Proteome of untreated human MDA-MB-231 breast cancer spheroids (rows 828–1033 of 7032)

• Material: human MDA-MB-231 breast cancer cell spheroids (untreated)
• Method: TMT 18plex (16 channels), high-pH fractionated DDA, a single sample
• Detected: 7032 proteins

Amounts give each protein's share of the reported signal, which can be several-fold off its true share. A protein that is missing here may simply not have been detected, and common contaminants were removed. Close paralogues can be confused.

ARHGAP1 (Rho GTPase-activating protein 1) [Q07960]: 0.025%; NUP133 (Nuclear pore complex protein Nup133) [Q8WUM0]: 0.025%; VDAC3 (Non-selective voltage-gated ion channel VDAC3) [Q9Y277]: 0.025%; CCAR2 (Cell cycle and apoptosis regulator protein 2) [Q8N163]: 0.025%; KHDRBS1 (KH domain-containing, RNA-binding, signal transduction-associated protein 1) [Q07666]: 0.025%; MTCH1 (Mitochondrial carrier homolog 1) [Q9NZJ7]: 0.025%; MCM3 (DNA replication licensing factor MCM3) [P25205]: 0.025%; GNAI2 (Guanine nucleotide-binding protein G(i) subunit alpha-2) [P04899]: 0.025%; AHCYL1 (S-adenosylhomocysteine hydrolase-like protein 1) [O43865]: 0.025%.
ISG15 (Ubiquitin-like protein ISG15) [P05161]: 0.025%; SPCS2 (Signal peptidase complex subunit 2) [Q15005]: 0.025%; CSTF3 (Cleavage stimulation factor subunit 3) [Q12996]: 0.024%; NUP107 (Nuclear pore complex protein Nup107) [P57740]: 0.024%; CTNND1 (Catenin delta-1) [O60716]: 0.024%; SNRPD2 (Small nuclear ribonucleoprotein Sm D2) [P62316]: 0.024%; PPP2R5D (Serine/threonine-protein phosphatase 2A 56 kDa regulatory subunit delta isoform) [Q14738]: 0.024%; CNN3 (Calponin-3) [Q15417]: 0.024%; ZNF185 (Zinc finger protein 185) [O15231]: 0.024%.
HNRNPDL (Heterogeneous nuclear ribonucleoprotein D-like) [O14979]: 0.024%; COX4I1 (Cytochrome c oxidase subunit 4 isoform 1, mitochondrial) [P13073]: 0.024%; STT3A (Dolichyl-diphosphooligosaccharide--protein glycosyltransferase subunit STT3A) [P46977]: 0.024%; PRDX3 (Thioredoxin-dependent peroxide reductase, mitochondrial) [P30048]: 0.024%; RNF20 (E3 ubiquitin-protein ligase BRE1A) [Q5VTR2]: 0.024%; RAB13 (Ras-related protein Rab-13) [P51153]: 0.024%; STAT1 (Signal transducer and activator of transcription 1-alpha/beta) [P42224]: 0.024%; NOP58 (Nucleolar protein 58) [Q9Y2X3]: 0.024%; CUL1 (Cullin-1) [Q13616]: 0.024%.
BAZ1B (Tyrosine-protein kinase BAZ1B) [Q9UIG0]: 0.024%; PSMD5 (26S proteasome non-ATPase regulatory subunit 5) [Q16401]: 0.024%; PCYOX1 (Prenylcysteine oxidase 1) [Q9UHG3]: 0.024%; DNAJC13 (DnaJ homolog subfamily C member 13) [O75165]: 0.024%; ERP29 (Endoplasmic reticulum resident protein 29) [P30040]: 0.024%; WARS1 (Tryptophan--tRNA ligase, cytoplasmic) [P23381]: 0.024%; CPT2 (Carnitine O-palmitoyltransferase 2, mitochondrial) [P23786]: 0.024%; PRKACA (cAMP-dependent protein kinase catalytic subunit alpha) [P17612]: 0.024%; NIPSNAP3A (Protein NipSnap homolog 3A) [Q9UFN0]: 0.024%.
NSUN2 (RNA cytosine C(5)-methyltransferase NSUN2) [Q08J23]: 0.024%; RPS15A (Small ribosomal subunit protein uS8) [P62244]: 0.024%; GRB2 (Growth factor receptor-bound protein 2) [P62993]: 0.024%; THBS1 (Thrombospondin-1) [P07996]: 0.024%; GMPS (GMP synthase [glutamine-hydrolyzing]) [P49915]: 0.024%; IPO7 (Importin-7) [O95373]: 0.024%; GRPEL1 (GrpE protein homolog 1, mitochondrial) [Q9HAV7]: 0.024%; EIF3I (Eukaryotic translation initiation factor 3 subunit I) [Q13347]: 0.024%; AHSA1 (Activator of 90 kDa heat shock protein ATPase homolog 1) [O95433]: 0.024%.
SH3GLB1 (Endophilin-B1) [Q9Y371]: 0.024%; CAB39 (Calcium-binding protein 39) [Q9Y376]: 0.024%; DDX42 (ATP-dependent RNA helicase DDX42) [Q86XP3]: 0.024%; PPME1 (Protein phosphatase methylesterase 1) [Q9Y570]: 0.024%; MIA3 (Transport and Golgi organization protein 1 homolog) [Q5JRA6]: 0.024%; SFXN1 (Sideroflexin-1) [Q9H9B4]: 0.024%; NHERF2 (Na(+)/H(+) exchange regulatory cofactor NHE-RF2) [Q15599]: 0.024%; GLG1 (Golgi apparatus protein 1) [Q92896]: 0.024%; HDGFL2 (Hepatoma-derived growth factor-related protein 2) [Q7Z4V5]: 0.024%.
SUPT6H (Transcription elongation factor SPT6) [Q7KZ85]: 0.024%; PARP4 (Protein mono-ADP-ribosyltransferase PARP4) [Q9UKK3]: 0.024%; USP7 (Ubiquitin carboxyl-terminal hydrolase 7) [Q93009]: 0.024%; HPCAL1 (Hippocalcin-like protein 1) [P37235]: 0.024%; SCARB2 (Lysosome membrane protein 2) [Q14108]: 0.023%; UBE2N (Ubiquitin-conjugating enzyme E2 N) [P61088]: 0.023%; FLOT2 (Flotillin-2) [Q14254]: 0.023%; DRG2 (Developmentally-regulated GTP-binding protein 2) [P55039]: 0.023%; HGS (Hepatocyte growth factor-regulated tyrosine kinase substrate) [O14964]: 0.023%.
SUCLA2 (Succinate--CoA ligase [ADP-forming] subunit beta, mitochondrial) [Q9P2R7]: 0.023%; HINT1 (Adenosine 5'-monophosphoramidase HINT1) [P49773]: 0.023%; ITGAV (Integrin alpha-V) [P06756]: 0.023%; CEP170 (Centrosomal protein of 170 kDa) [Q5SW79]: 0.023%; COTL1 (Coactosin-like protein) [Q14019]: 0.023%; MAP4K4 (Mitogen-activated protein kinase kinase kinase kinase 4) [O95819]: 0.023%; XRN2 (5'-3' exoribonuclease 2) [Q9H0D6]: 0.023%; VBP1 (Prefoldin subunit 3) [P61758]: 0.023%; PRMT1 (Protein arginine N-methyltransferase 1) [Q99873]: 0.023%.
SEC16A (Protein transport protein Sec16A) [O15027]: 0.023%; IPO9 (Importin-9) [Q96P70]: 0.023%; HSPA4L (Heat shock 70 kDa protein 4L) [O95757]: 0.023%; HSD17B12 (Very-long-chain 3-oxoacyl-CoA reductase) [Q53GQ0]: 0.023%; SCYL1 (N-terminal kinase-like protein) [Q96KG9]: 0.023%; H1-0 (Histone H1.0) [P07305]: 0.023%; RUVBL1 (RuvB-like 1) [Q9Y265]: 0.023%; EIF3J (Eukaryotic translation initiation factor 3 subunit J) [O75822]: 0.023%; PDHB (Pyruvate dehydrogenase E1 component subunit beta, mitochondrial) [P11177]: 0.023%.
MAPK1 (Mitogen-activated protein kinase 1) [P28482]: 0.023%; CYCS (Cytochrome c) [P99999]: 0.023%; RUFY1 (RUN and FYVE domain-containing protein 1) [Q96T51]: 0.023%; ENO2 (Gamma-enolase) [P09104]: 0.023%; GSR (Glutathione reductase, mitochondrial) [P00390]: 0.023%; CHMP3 (Charged multivesicular body protein 3) [Q9Y3E7]: 0.023%; POLR2B (DNA-directed RNA polymerase II subunit RPB2) [P30876]: 0.023%; MMP14 (Matrix metalloproteinase-14) [P50281]: 0.023%; ABCD3 (ATP-binding cassette sub-family D member 3) [P28288]: 0.022%.
EMC1 (ER membrane protein complex subunit 1) [Q8N766]: 0.022%; NOP56 (Nucleolar protein 56) [O00567]: 0.022%; PRKAR2A (cAMP-dependent protein kinase type II-alpha regulatory subunit) [P13861]: 0.022%; GBP1 (Guanylate-binding protein 1) [P32455]: 0.022%; SEC61A1 (Protein transport protein Sec61 subunit alpha isoform 1) [P61619]: 0.022%; CLIC3 (Chloride intracellular channel protein 3) [O95833]: 0.022%; SYNJ2 (Synaptojanin-2) [O15056]: 0.022%; LRPAP1 (Alpha-2-macroglobulin receptor-associated protein) [P30533]: 0.022%; CHCHD3 (MICOS complex subunit MIC19) [Q9NX63]: 0.022%.
PRMT5 (Protein arginine N-methyltransferase 5) [O14744]: 0.022%; RPS7 (Small ribosomal subunit protein eS7) [P62081]: 0.022%; BIN1 (Myc box-dependent-interacting protein 1) [O00499]: 0.022%; CPNE1 (Copine-1) [Q99829]: 0.022%; DBN1 (Drebrin) [Q16643]: 0.022%; GBF1 (Golgi-specific brefeldin A-resistance guanine nucleotide exchange factor 1) [Q92538]: 0.022%; PSMB8 (Proteasome subunit beta type-8) [P28062]: 0.022%; EMD (Emerin) [P50402]: 0.022%; ECI2 (Enoyl-CoA delta isomerase 2) [O75521]: 0.022%.
SART1 (U4/U6.U5 tri-snRNP-associated protein 1) [O43290]: 0.022%; NUP155 (Nuclear pore complex protein Nup155) [O75694]: 0.022%; RAB8A (Ras-related protein Rab-8A) [P61006]: 0.022%; LGALS3 (Galectin-3) [P17931]: 0.022%; ROCK1 (Rho-associated protein kinase 1) [Q13464]: 0.022%; TAX1BP1 (Tax1-binding protein 1) [Q86VP1]: 0.022%; MAT2A (S-adenosylmethionine synthase isoform type-2) [P31153]: 0.022%; VAT1 (Synaptic vesicle membrane protein VAT-1 homolog) [Q99536]: 0.022%; SMS (Spermine synthase) [P52788]: 0.022%.
SCFD1 (Sec1 family domain-containing protein 1) [Q8WVM8]: 0.022%; RPS5 (Small ribosomal subunit protein uS7) [P46782]: 0.022%; PTMA (Prothymosin alpha) [P06454]: 0.022%; IDE (Insulin-degrading enzyme) [P14735]: 0.022%; PES1 (Pescadillo homolog) [O00541]: 0.022%; LAMP1 (Lysosome-associated membrane glycoprotein 1) [P11279]: 0.022%; PSMA5 (Proteasome subunit alpha type-5) [P28066]: 0.022%; LYAR (Cell growth-regulating nucleolar protein) [Q9NX58]: 0.022%; EBNA1BP2 (Probable rRNA-processing protein EBP2) [Q99848]: 0.022%.
EIF1AX (Eukaryotic translation initiation factor 1A, X-chromosomal) [P47813]: 0.022%; CRAT (Carnitine O-acetyltransferase) [P43155]: 0.022%; NIBAN1 (Protein Niban 1) [Q9BZQ8]: 0.022%; KLC2 (Kinesin light chain 2) [Q9H0B6]: 0.022%; NCLN (BOS complex subunit NCLN) [Q969V3]: 0.022%; ZFR (Zinc finger RNA-binding protein) [Q96KR1]: 0.021%; CCDC124 (Coiled-coil domain-containing protein 124) [Q96CT7]: 0.021%; SUGT1 (Protein SGT1 homolog) [Q9Y2Z0]: 0.021%; ARFGEF2 (Brefeldin A-inhibited guanine nucleotide-exchange protein 2) [Q9Y6D5]: 0.021%.
FARSB (Phenylalanine--tRNA ligase beta subunit) [Q9NSD9]: 0.021%; GNA11 (Guanine nucleotide-binding protein subunit alpha-11) [P29992]: 0.021%; RPLP2 (Large ribosomal subunit protein P2) [P05387]: 0.021%; GOT1 (Aspartate aminotransferase, cytoplasmic) [P17174]: 0.021%; STRAP (Serine-threonine kinase receptor-associated protein) [Q9Y3F4]: 0.021%; DDX6 (Probable ATP-dependent RNA helicase DDX6) [P26196]: 0.021%; MRTO4 (mRNA turnover protein 4 homolog) [Q9UKD2]: 0.021%; RABGAP1 (Rab GTPase-activating protein 1) [Q9Y3P9]: 0.021%; DPP9 (Dipeptidyl peptidase 9) [Q86TI2]: 0.021%.
ATP6V1C1 (V-type proton ATPase subunit C 1) [P21283]: 0.021%; PCYT2 (Ethanolamine-phosphate cytidylyltransferase) [Q99447]: 0.021%; HIP1R (Huntingtin-interacting protein 1-related protein) [O75146]: 0.021%; RPL38 (Large ribosomal subunit protein eL38) [P63173]: 0.021%; DYNC1I2 (Cytoplasmic dynein 1 intermediate chain 2) [Q13409]: 0.021%; MARCKS (Myristoylated alanine-rich C-kinase substrate) [P29966]: 0.021%; PSAT1 (Phosphoserine aminotransferase) [Q9Y617]: 0.021%; TBL1XR1 (F-box-like/WD repeat-containing protein TBL1XR1) [Q9BZK7]: 0.021%; UBAP2L (Ubiquitin-associated protein 2-like) [Q14157]: 0.021%.
PDLIM1 (PDZ and LIM domain protein 1) [O00151]: 0.021%; ANP32B (Acidic leucine-rich nuclear phosphoprotein 32 family member B) [Q92688]: 0.021%; LUZP1 (Leucine zipper protein 1) [Q86V48]: 0.021%; STAU1 (Double-stranded RNA-binding protein Staufen homolog 1) [O95793]: 0.021%; SRSF7 (Serine/arginine-rich splicing factor 7) [Q16629]: 0.021%; ADSS2 (Adenylosuccinate synthetase isozyme 2) [P30520]: 0.021%; ATP5PB (ATP synthase peripheral stalk subunit b, mitochondrial) [P24539]: 0.021%; KIAA1217 (Sickle tail protein homolog) [Q5T5P2]: 0.021%; DNMBP (Dynamin-binding protein) [Q6XZF7]: 0.021%.
UMPS (Uridine 5'-monophosphate synthase) [P11172]: 0.021%; RAD23B (UV excision repair protein RAD23 homolog B) [P54727]: 0.021%; LMAN2 (Vesicular integral-membrane protein VIP36) [Q12907]: 0.021%; PPA2 (Inorganic pyrophosphatase 2, mitochondrial) [Q9H2U2]: 0.021%; BUB3 (Mitotic checkpoint protein BUB3) [O43684]: 0.021%; PGM2 (Phosphopentomutase) [Q96G03]: 0.021%; KPNA6 (Importin subunit alpha-7) [O60684]: 0.021%; AP1G1 (AP-1 complex subunit gamma-1) [O43747]: 0.021%; DIDO1 (Death-inducer obliterator 1) [Q9BTC0]: 0.021%.
ATP5PD (ATP synthase peripheral stalk subunit d, mitochondrial) [O75947]: 0.021%; PPP1R18 (Phostensin) [Q6NYC8]: 0.021%; CMTR1 (Cap-specific mRNA (nucleoside-2'-O-)-methyltransferase 1) [Q8N1G2]: 0.021%; RAB1B (Ras-related protein Rab-1B) [Q9H0U4]: 0.021%; PNP (Purine nucleoside phosphorylase) [P00491]: 0.021%; FUBP3 (Far upstream element-binding protein 3) [Q96I24]: 0.021%; PSMC5 (26S proteasome regulatory subunit 8) [P62195]: 0.021%; GET3 (ATPase GET3) [O43681]: 0.021%; PGM3 (Phosphoacetylglucosamine mutase) [O95394]: 0.021%.
RPL36 (Large ribosomal subunit protein eL36) [Q9Y3U8]: 0.021%; SSR3 (Translocon-associated protein subunit gamma) [Q9UNL2]: 0.021%; ACSL1 (Long-chain-fatty-acid--CoA ligase 1) [P33121]: 0.021%; CAPZA1 (F-actin-capping protein subunit alpha-1) [P52907]: 0.021%; SRPRA (Signal recognition particle receptor subunit alpha) [P08240]: 0.021%; ARPC4 (Actin-related protein 2/3 complex subunit 4) [P59998]: 0.02%; RPL27A (Large ribosomal subunit protein uL15) [P46776]: 0.02%; CLUH (Clustered mitochondria protein homolog) [O75153]: 0.02%; CCDC6 (Coiled-coil domain-containing protein 6) [Q16204]: 0.02%.
NANS (N-acetylneuraminate-9-phosphate synthase) [Q9NR45]: 0.02%; DOCK7 (Dedicator of cytokinesis protein 7) [Q96N67]: 0.02%; FMNL1 (Formin-like protein 1) [O95466]: 0.02%; ACADM (Medium-chain specific acyl-CoA dehydrogenase, mitochondrial) [P11310]: 0.02%; SNX2 (Sorting nexin-2) [O60749]: 0.02%; CD2AP (CD2-associated protein) [Q9Y5K6]: 0.02%; CYB5R3 (NADH-cytochrome b5 reductase 3) [P00387]: 0.02%; IDH3A (Isocitrate dehydrogenase [NAD] subunit alpha, mitochondrial) [P50213]: 0.02%; PTK2 (Focal adhesion kinase 1) [Q05397]: 0.02%.
TP53BP1 (TP53-binding protein 1) [Q12888]: 0.02%; THOP1 (Thimet oligopeptidase) [P52888]: 0.02%; SRP54 (Signal recognition particle subunit SRP54) [P61011]: 0.02%; NUCB2 (Nucleobindin-2) [P80303]: 0.02%; TRA2B (Transformer-2 protein homolog beta) [P62995]: 0.02%; EPS8L2 (Epidermal growth factor receptor kinase substrate 8-like protein 2) [Q9H6S3]: 0.02%; NUDCD1 (NudC domain-containing protein 1) [Q96RS6]: 0.02%; ALDH6A1 (Methylmalonate-semialdehyde/malonate-semialdehyde dehydrogenase [acylating], mitochondrial) [Q02252]: 0.02%.